## 17-beta hydroxysteroid dehydrogenase 10 (HSD17B10), Macaca fascicularis [Q4JK74]

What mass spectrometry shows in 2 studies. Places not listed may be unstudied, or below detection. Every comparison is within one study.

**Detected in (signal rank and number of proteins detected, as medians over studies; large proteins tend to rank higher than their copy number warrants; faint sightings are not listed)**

spinal cord — no. 360 of 5200 (1 study)
cerebral cortex — no. 460 of 5300 (1 study)

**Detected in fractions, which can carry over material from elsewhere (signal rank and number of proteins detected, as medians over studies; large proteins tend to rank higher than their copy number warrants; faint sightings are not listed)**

cerebral cortex, synaptosomes — no. 220 of 7900 (1 study)